Homo sapiens B4DTU7 (10-formyltetrahydrofolate dehydrogenase)

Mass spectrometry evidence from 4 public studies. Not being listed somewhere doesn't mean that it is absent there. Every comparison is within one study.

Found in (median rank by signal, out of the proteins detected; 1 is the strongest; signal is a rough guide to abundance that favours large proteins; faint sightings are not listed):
• coronary artery smooth muscle cells: no. 390 of 3600 (2 studies, 320 to 460)
• hTERT-BJ-5ta fibroblasts: no. 1200 of 2300 (1 study)
• craniopharyngioma: no. 2500 of 5300 (1 study)